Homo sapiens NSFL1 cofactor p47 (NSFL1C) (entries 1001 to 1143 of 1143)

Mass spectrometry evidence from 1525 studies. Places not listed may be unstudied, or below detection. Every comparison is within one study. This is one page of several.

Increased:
* lung adenocarcinoma vs matched adjacent normal lung, in surgically resected lung tissue from lung adenocarcinoma patients: 1.8× (n=22)
* M1 macrophages vs monocytes, in monocyte-derived myeloid cells from healthy human blood donors vs monocytes from healthy human blood donors: 1.7× (n=3)
* M2 macrophages vs monocytes, in monocyte-derived myeloid cells from healthy human blood donors vs monocytes from healthy human blood donors: 2× (n=3)
* long-term estrogen-deprived (LTED) vs parental, both serum-starved and unstimulated, in human MCF7 breast cancer cells: 2.2× (n=3)
* long-term estrogen-deprived (LTED) cells in their own estrogen-free medium vs parental cells in normal medium, in human MCF7 breast cancer cells: 1.7× (n=3)
* long-term estrogen deprivation vs parental regular medium, in human MCF7 breast cancer cells: 1.6× (n=3)
* cisplatin-resistant vs cisplatin-sensitive, in human MDA-MB-231 triple-negative breast cancer cells: 1.8× (n=3)
* cisplatin-resistant vs cisplatin-sensitive, in human MDA-MB-231 triple-negative breast cancer cells: 1.7× (n=3)
* MDA-MB-231 triple-negative breast cancer cells vs non-tumorigenic MCF-10A cells, in human MDA-MB-231 breast cancer cells vs human MCF-10A breast epithelial cells: 1.5× (n=9)
* day 21 neural stem cells vs day 0 iPSCs, in 3D neural stem cell spheroids derived from human SBAD2 iPSCs by neural induction vs human SBAD2 induced pluripotent stem cells: 1.6× (n=5)
* erythrocytes vs circulating reticulocytes, in human erythrocytes isolated from peripheral blood vs human circulating reticulocytes isolated from peripheral blood: 1.7× (n=4)
* day 8 vs day 0 of neuronal induction, 2D culture, in human ReNcell neural stem cells differentiated into neurons: 1.4× (n=2)
* ST8Sia2 siRNA silencing vs transfection reagent alone, both infected with T. cruzi, in human SH-SY5Y neuroblastoma cells infected with Trypanosoma cruzi: 1.5× (n=3)
* reconditioning with whole blood vs decellularized, in tissue-engineered human veins: 2.1× (n=15)

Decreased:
* ITM2B knockdown vs control, in migrasomes purified from human 786-O renal carcinoma cells: 1.6× (n=3)
* EBV infection (4 days) vs uninfected, in primary B cells isolated from human peripheral blood and cultured: 1.9× (n=3)
* EBV infection (7 days) vs uninfected, in primary B cells isolated from human peripheral blood and cultured: 2.3× (n=3)
* EBV infection (14 days) vs uninfected, in primary B cells isolated from human peripheral blood and cultured: 2.5× (n=3)
* EBV infection (28 days) vs uninfected, in primary B cells isolated from human peripheral blood and cultured: 2.5× (n=3)
* adipogenic differentiation (14 days) vs undifferentiated, in human bone marrow-derived mesenchymal stromal cells expanded in culture: 4.2× (n=5)
* bone marrow (immature) reticulocytes vs circulating reticulocytes, in human bone marrow reticulocytes vs human circulating reticulocytes isolated from peripheral blood: 1.5× (n=4)
* IKKα knockout vs wild type, in human colorectal cancer patient-derived organoid cells: 3.1× (n=3)
* cortical organoids (BrainPhys medium) vs undifferentiated iPSCs, in 10-week cortical organoids differentiated from human induced pluripotent stem cells vs human induced pluripotent stem cells (UCLiOO017-A-1 line): 2× (n=3)
* 3D bioreactor vs 2D plate culture, exomeres, in conditioned medium of human DiFi colorectal cancer cells: 7.5× (n=3)
* 3D bioreactor vs 2D plate culture, supermeres, in conditioned medium of human DiFi colorectal cancer cells: 8× (n=3)
* Barrett's esophagus vs normal esophagus, in esophageal biopsies from humans: 1.6× (n=5)
* gefitinib-resistant HCC827/GR vs parental HCC827, in human HCC827 lung adenocarcinoma cells: 1.6× (n=3)
* HA-tagged Orf9b expression vs mock, in TOM70 knockdown cells, in human HEK293 cells grown on galactose medium: 2× (n=4)
* COX6B1 knockout vs wild type, in human HEK293 cells: 1.7× (n=3)
* testosterone, follistatin and myokine cocktail combined vs untreated, in human embryonic stem cell-derived skeletal muscle myotubes (GENEA016 line) differentiated in culture: 1.7× (n=3)
* narciclasine (24 h) vs DMSO, in human HMC3 microglial cells: 1.9× (n=3)
* Torin2 (24 h) vs DMSO, in human HMC3 microglial cells: 1.7× (n=3)
* Ngn2-induced neurons (18 days) vs hiPSCs, in human hiPSC-derived Ngn2-induced neurons vs human hiPSCs: 1.6× (n=2)
* day 60 vs day 5 of maturation, cTnC D65A mutant, in human iPSC-derived cardiomyocytes: 2.3× (n=3)
* day 5 vs day 0 of doxycycline-induced NGN3 differentiation, in human NGN3-inducible iPSC-derived neurons (NGN3m line) differentiated in culture: 1.9× (n=3)
* H1N1 (MOI 5, 5 days) vs mock infection, in human iPSC-derived (KOLF2.1J) neurons differentiated for 21 days: 1.6× (n=3)
* HSV-1 (MOI 1, 5 days) vs mock infection, in human iPSC-derived (KOLF2.1J) neurons differentiated for 21 days: 1.9× (n=3)
* day 7 of differentiation vs day 0 iPSCs, in human Ff-I01 iPSCs differentiated into hepatocyte-like cells in 2D culture: 2.1× (n=3)
* day 9 of differentiation vs day 0 iPSCs, in human Ff-I01 iPSCs differentiated into hepatocyte-like cells in 2D culture: 1.5× (n=3)
* day 11 of differentiation vs day 0 iPSCs, in human Ff-I01 iPSCs differentiated into hepatocyte-like cells in 2D culture: 1.8× (n=3)
* day 13 of differentiation vs day 0 iPSCs, in human Ff-I01 iPSCs differentiated into hepatocyte-like cells in 2D culture: 2× (n=3); this study has 2 more such comparisons
* CDS2 knockout vs control sgRNA, in human K562 leukemia cells: 1.5× (n=4)
* imatinib-resistant ImR vs parental K562, both drug-free, in human K562 chronic myeloid leukemia cells and their imatinib-resistant derivative ImR: 1.6× (n=4)
* 500 nM brequinar (7 days) vs DMSO, in human PaTu-8902 pancreatic cancer cells: 1.4× (n=3)
* 48 h after enzymatic dissociation vs undissociated monolayer, in human induced pluripotent stem cell-derived retinal pigment epithelium monolayers: 1.4× (n=3)
* retinoic acid in 10% FBS for 6 days vs undifferentiated, in human SH-SY5Y neuroblastoma cells: 1.6× (n=3)
* Semliki Forest virus infection vs mock, in human THP-1 cells: 1.8× (n=4)
* TNF plus cycloheximide (4 h) vs before treatment, in culture supernatant of human THP-1 cells: 1.7× (n=4)
* TNF plus cycloheximide (24 h) vs before treatment, in culture supernatant of human THP-1 cells: 1.5× (n=4)

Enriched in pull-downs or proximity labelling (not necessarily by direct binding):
* FLAG-AK2 pull-down vs empty vector pull-down, both SDA crosslinked in cells, in anti-FLAG pull-downs from human 293 cells transfected with FLAG-AK2 vs anti-FLAG pull-downs from human 293 cells transfected with empty vector: 2.2× (n=3)
* nanoparticle set B enrichment vs no nanoparticles, in human cerebrospinal fluid peptides in the flow-through of mixed-mode anion exchange glycopeptide enrichment: 8.3× (n=2)
* APEX-KCNK3 pull-down vs YFP or empty-vector control, in streptavidin pull-downs of biotinylated proteins from human cells expressing APEX constructs: quantified only in APEX-KCNK3 (n=3)
* BioID2-CRBN pull-down vs control, in streptavidin pull-downs of biotinylated proteins from cultured human epithelial cells expressing BioID2 constructs: 17× (n=5)
* BirA*-METTL3 (N-terminal) pull-down vs NLS-BirA*, in streptavidin BioID pull-downs from human HEK293 T-REx Flp-In cells: 3× (n=4)
* nsp1-BioID2 pull-down vs BioID2-HA control pull-down, in streptavidin pull-downs of biotinylated proteins from human HEK293 cells expressing BioID2 fusions: quantified only in nsp1-BioID2 (n=2)
* APEX2-CFTR WT pull-down vs non-transfected cells, in streptavidin pull-downs of biotinylated proteins from human HEK293 cells: quantified only in APEX2-CFTR WT (n=3)
* BioID2-RPA1 pull-down vs parental cells without bait, untreated, in streptavidin pull-downs of biotinylated proteins from human HEK293 Flp-In T-REx cells: quantified only in RPA1 untreated (n=3)
* BioID2-RPA3 pull-down vs parental cells without bait, untreated, in streptavidin pull-downs of biotinylated proteins from human HEK293 Flp-In T-REx cells: quantified only in RPA3 untreated (n=3)
* HA-miniTurboID-DPP9 S730A pull-down vs cells without bait, both with thapsigargin, in streptavidin pull-downs of biotinylated proteins from human HEK293 DPP9 knockout Flp-In T-REx cells: quantified only in mTB-DPP9 S730A bait (n=2)
* BirA*-LSD1 pull-down vs BirA*-NLS, in streptavidin pull-downs from human HEK293T cells transiently expressing BirA* fusion proteins: 4.1× (n=3)
* mature ISG15 bait vs eDHFR bait, both with interferon-α for 24 h, in anti-FLAG Virotrap particle pull-downs from human HEK293T cells: 16× (n=4)
* non-conjugatable ISG15 bait vs eDHFR bait, both with interferon-α for 24 h, in anti-FLAG Virotrap particle pull-downs from human HEK293T cells: 11× (n=4)
* ISG15 precursor bait vs eDHFR bait, both with interferon-α for 24 h, in anti-FLAG Virotrap particle pull-downs from human HEK293T cells: 10× (n=4)
* APEX2-HspB2 with equimolar HspB3 vs APEX2-NLS control, in streptavidin pull-downs of biotinylated proteins from human HEK293T cells: 3.2× (n=2)
* BioID2-LRRK2 pull-down vs BioID2 tag alone, in BioID2 streptavidin pull-downs from human HEK293T cells: 4.8× (n=9)
* N3pSof probe (100 µM) vs DMSO, in probe-labelled protein enrichments from human HEK293T cells: 2.9× (n=4)
* N3pSof probe (200 µM) vs DMSO, in probe-labelled protein enrichments from human HEK293T cells: 4.6× (n=4)
* BirA-alpha-catenin pull-down vs BirA empty vector, in streptavidin pull-downs from human HLF hepatocellular carcinoma cells expressing doxycycline-induced BirA-tagged proteins: 2.5× (n=3)
* HA-tagged VCP pull-down vs empty-vector control pull-down, mock-infected, in anti-HA pull-downs from human Huh7.5 hepatoma cells: 830× (n=5)
* OTULIN activity-based probe pull-down vs no-probe control, in streptavidin pull-downs from ATP-depleted lysates of human Jurkat T cells: quantified only in OTULIN probe (n=4)
* BirA-TAZ pull-down vs BirA empty, in streptavidin BioID pull-downs from human LX-2 hepatic stellate cells: 2.3× (n=3)
* TLR7 probe vs IgG control, in streptavidin pull-downs of cell-surface proximity-labelled human MEL562 melanoma cells: 7.8× (n=3)
* GFP-TPX2 pull-down vs GFP alone, in anti-GFP pull-downs from human U2OS cells: quantified only in GFP-TPX2 (n=3)
* myc-BirA*-TLE3 proximity labelling vs myc-BirA* alone, in streptavidin pull-downs from human U2OS cells expressing myc-BirA* constructs: 2× (n=2)

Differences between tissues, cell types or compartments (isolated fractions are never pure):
* embryonal carcinoma cells vs foreskin fibroblasts, in Homo sapiens: 2.7× higher (n=3)
* anion exchange early peak vs protein extract, in guanidine-HCl extracts of thoracic aortic aneurysm tissue from patients: 5.1× higher (n=3)
* heparin cation exchange peak vs protein extract, in guanidine-HCl extracts of thoracic aortic aneurysm tissue from patients: quantified only in Protein extract (n=4)
* nucleus vs cytosol, resting cells, in Homo sapiens CD4+ T cells: 3.8× lower (n=3)
* membrane/organelle fraction vs cytosol, resting cells, in Homo sapiens CD4+ T cells: 2.8× lower (n=3)
* CD8+ T cells vs B cells, in Homo sapiens: 1.9× lower (n=4)
* isolated cerebral vessels vs bulk cortical tissue, in cortical brain tissue of healthy adult humans: 3.5× lower (n=4)
* nucleus vs cytoplasm in mock-infected cells, in Homo sapiens cultured cells: 14× lower (n=4)
* exomeres vs extracellular vesicle pellet, 2D culture, in conditioned medium of human DiFi colorectal cancer cells: 20× higher (n=3)
* supermeres vs extracellular vesicle pellet, 2D culture, in conditioned medium of human DiFi colorectal cancer cells: 8.8× higher (n=3)
* embryonic stem cells vs foreskin fibroblasts, in Homo sapiens: 1.6× higher (n=3)
* nuclear vs cytoplasmic fraction, mock-infected, in Homo sapiens foreskin fibroblasts: 5× lower (n=3)
* tumor cell regions vs cancer-associated fibroblast regions, in Homo sapiens: 1.8× higher (n=3)
* HBMEC/ciB vs hCMEC/D3 plasma membrane, in Homo sapiens plasma membrane: 2.9× higher (n=3)
* HCT116 vs HCT15 cells, both with BSA vehicle, in Homo sapiens: 2.3× higher (n=6)
* nuclear fraction vs cytoplasmic fraction, in Homo sapiens HEK293F cells: 5.2× lower (n=4)
* microsomes vs cell lysate, in human HEK293T cells expressing cleavable epitope-tagged REEP5: 1.9× lower (n=3)
* microsomes vs cell lysate, in human HEK293T cells expressing cleavable epitope-tagged SEC61b: 1.9× lower (n=3)
* Huh-7 Lunet hepatoma cells vs HEK293 cells, in Homo sapiens: 2.8× higher (n=4)
* HUVECs vs iPSCs, in Homo sapiens: 2.8× higher (n=3)
* hiPS cells vs HEK293 cells, both carrying inducible KRAB-dCas9, in Homo sapiens: 2.7× higher (n=3)
* KURAMOCHI vs CAOV3 cells, in Homo sapiens: 4.1× lower (n=6)
* MCF-7 vs HEK293 cells, in Homo sapiens: 1.9× lower (n=3)
* monocytes vs CD8+ T cells, in Homo sapiens: 2.4× lower (n=4)
* nucleus vs whole cell input, in human neural stem cells: 3.5× lower (n=4)
* nucleus vs cytosol, in human neural stem cells: 4× lower (n=4)
* PC3 vs 22RV1 cells, both vehicle controls in full medium, in Homo sapiens: 1.8× higher (n=2)
* small membrane-bound remnants vs cell lysate, in human SW480 colorectal cancer cells: quantified only in SW480 lysate (n=3)
* small membrane-bound remnants vs cell lysate, in human SW620 colorectal cancer cells: 1.6× lower (n=3)
* extracellular vesicles vs whole cell lysate, in Homo sapiens trophectoderm stem cells: 2.5× lower (n=6)

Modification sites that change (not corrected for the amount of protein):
* K127 ubiquitination (diGly remnant on lysine) (Q9UNZ2): CCNF knockout vs wild type, in human SH-SY5Y cells: 1.6× lower (n=4)
* K311 acetylation (Q9UNZ2): HDAC3 knockout with catalytically inactive HDAC3 vs wild type, in human HAP1 cells: 1.4× lower (n=3)
* S114 phosphorylation (Q9UNZ2): SARS-CoV-2 infection (24 h) vs mock, in human A549-ACE2 cells: 2× higher (n=3)
* S114 phosphorylation (Q9UNZ2): calcium ionophore-derived EVs (30 min) vs PBS, in human HMEC-1 microvascular endothelial cells: 1.9× lower (n=3)
* S114 phosphorylation (Q9UNZ2): cisplatin for 24 h vs untreated, V5-CT45 cells, in human OVCAR5 ovarian cancer cells: 1.9× lower (n=4)
* S114 phosphorylation (Q9UNZ2): DYRK1A(WT)-SFB overexpression vs parental, in human RPE-1 retinal pigment epithelial cells: 2.7× higher (n=4)
* S114 phosphorylation (Q9UNZ2): kinase-dead DYRK1A(K188R)-SFB vs wild-type DYRK1A-SFB overexpression, in human RPE-1 retinal pigment epithelial cells: 2.2× lower (n=4)
* S114 phosphorylation (Q9UNZ2): 2 µM rosiglitazone vs solvent control, in differentiated human SGBS adipocytes at day 12: 6.5× higher (n=4)
* S114 phosphorylation (Q9UNZ2): differentiated adipocytes (solvent) vs preadipocytes, in differentiated human SGBS adipocytes at day 12 vs human SGBS preadipocytes: 7.2× lower (n=4)
* S114 phosphorylation (Q9UNZ2): SCF (30 min) vs untreated, in human skin-derived mast cells cultured from skin: 1.9× lower (n=3)
* S114 phosphorylation (Q9UNZ2): SCF (30 min) vs untreated, in human skin-derived mast cells cultured from foreskin tissue: 1.9× lower (n=3)
* S114 phosphorylation (Q9UNZ2): 8 days vs 0 min of differentiation, in human pluripotent stem cells differentiating into cerebral organoids: 1.6× higher (n=4)
* S114 phosphorylation (Q9UNZ2): 10 µM L41 (72 h) vs untreated, in human U251 glioblastoma cells: 2× lower (n=4)
* S114 phosphorylation (Q9UNZ2): 10 µM ALGERNON (72 h) vs untreated, in human U251 glioblastoma cells: 1.6× lower (n=4)
* S140 phosphorylation (Q9UNZ2): osimertinib-resistant AZR3 vs sensitive parental, both treated with 50 nM osimertinib for 1 h, in human H1975 lung adenocarcinoma cells: 3.3× lower (n=3)
* S140 phosphorylation (Q9UNZ2): osimertinib-resistant AZR4 vs sensitive parental, both treated with 50 nM osimertinib for 1 h, in human H1975 lung adenocarcinoma cells: 2× lower (n=3)
* S140 phosphorylation (Q9UNZ2): MRTX1257 (24 h) vs DMSO, in human MIA PaCa-2 pancreatic cancer cells: 1.7× lower (n=4)
* S140 phosphorylation (Q9UNZ2): vvDD-IL2 vaccinia virus infection vs mock, in human PANC-1 pancreatic carcinoma cells: 1.6× lower (n=4)
* S140 phosphorylation (Q9UNZ2): USP7 inhibitor (4 h) vs untreated, in human retinal pigment epithelial cells: 1.5× lower (n=2)
* S140 phosphorylation (Q9UNZ2): okadaic acid vs untreated, in human retinal pigment epithelial cells: 1.4× lower (n=3)
* S140 phosphorylation (Q9UNZ2): DYRK1B-SFB overexpression (doxycycline, 36 h) vs DYRK1B control line, in human RPE1 epithelial cells: 1.8× lower (n=2)
* S140 phosphorylation (Q9UNZ2): 2 µM rosiglitazone vs solvent control, in differentiated human SGBS adipocytes at day 12: 3.3× lower (n=4)
* S165 phosphorylation (Q9UNZ2): CRP-XL (10 µg/ml, 5 min) vs resting, in washed blood platelets from healthy adult volunteers: 3× higher (n=5)
* S176 phosphorylation (Q9UNZ2): 10% serum (10 min) vs untreated, in human DLD-1 cells: 5.4× higher (n=4)
* S176 phosphorylation (Q9UNZ2): 10% serum (10 min) vs untreated, in human ML-1 cells: 7.5× higher (n=4)
* S272 phosphorylation (Q9UNZ2): 30 min anti-IgM stimulation vs unstimulated, both with DMSO solvent, in human BL-2 Burkitt lymphoma cells: 1.4× lower (n=2)
* S272 phosphorylation (Q9UNZ2): 10% serum (10 min) vs untreated, in human cardiac myocytes (HCM) in culture: 24× lower (n=4)
* S272 phosphorylation (Q9UNZ2): 10% serum (10 min) vs untreated, in human ML-1 cells: 2.2× lower (n=4)
* S272 phosphorylation (Q9UNZ2): vvDD-IL2 vaccinia virus infection vs mock, in human PANC-1 pancreatic carcinoma cells: 1.3× lower (n=4)
* S272 phosphorylation (Q9UNZ2): LB-100 (4 µM, 12 h) vs untreated, in human SW-480 colorectal adenocarcinoma cells: 2.9× higher (n=4)
* S74 phosphorylation (Q9UNZ2): DYRK1A(WT)-SFB overexpression vs parental, in human RPE-1 retinal pigment epithelial cells: 1.3× lower (n=4)
* S99 phosphorylation (Q9UNZ2): cisplatin for 24 h vs untreated, V5-CT45 cells, in human OVCAR5 ovarian cancer cells: quantified only in CT45 untreated (n=4)
* T138 phosphorylation (Q9UNZ2): USP7 inhibitor (4 h) vs untreated, in human retinal pigment epithelial cells: 1.3× lower (n=2)
* Y167 phosphorylation (Q9UNZ2): 30 min anti-IgM stimulation vs unstimulated, both with DMSO solvent, in human BL-2 Burkitt lymphoma cells: 2.6× higher (n=2)
* Y167 tyrosine phosphorylation (Q9UNZ2): CSK inhibitor (120 min) vs DMSO, in human DOHH2 B-cell lymphoma cells: 1.9× lower (n=3)
* Y167 tyrosine phosphorylation (Q9UNZ2): CSK inhibitor (120 min) vs DMSO, in human HBL1 B-cell lymphoma cells: 1.7× lower (n=3)
* Y167 phosphotyrosine (Q9UNZ2): BTK L528W vs wild-type BTK, both DMSO-treated, in human TMD8 lymphoma cells expressing BTK: 1.5× higher (n=2)
* Y167 tyrosine phosphorylation (Q9UNZ2): CSK inhibitor (15 min) vs DMSO, in human TMD8 B-cell lymphoma cells: 1.5× lower (n=3)
* Y167 tyrosine phosphorylation (Q9UNZ2): CSK inhibitor (120 min) vs DMSO, in human TMD8 B-cell lymphoma cells: 2.5× lower (n=3)